Ndufs8 (NADH dehydrogenase [ubiquinone] iron-sulfur protein 8 mitochondrial) in Mesocricetus auratus

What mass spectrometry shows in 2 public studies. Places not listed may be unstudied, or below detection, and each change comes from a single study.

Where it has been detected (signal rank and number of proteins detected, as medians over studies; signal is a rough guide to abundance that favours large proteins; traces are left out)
* inferior colliculus; #500 of 5000 (1 study)
* BHK-21 cells; #2200 of 7000 (1 study)

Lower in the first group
* 4 °C cold exposure vs 37 °C — hamster BHK-21 fibroblast cells — 1.3× (n=4)